Uncharacterized protein (PRMT3), Gallus gallus

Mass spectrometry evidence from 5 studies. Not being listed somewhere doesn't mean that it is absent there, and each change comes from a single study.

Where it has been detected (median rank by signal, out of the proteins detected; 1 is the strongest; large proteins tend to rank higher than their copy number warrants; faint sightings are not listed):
- DT40 cells	no. 2000 of 5100 (2 studies)
- bursa of Fabricius (Gallus gallus with Reticuloendotheliosis virus)	no. 2300 of 5600 (1 study)
- chondrogenic micromass culture	no. 3600 of 5900 (1 study)
- brain	no. 3900 of 6300 (1 study)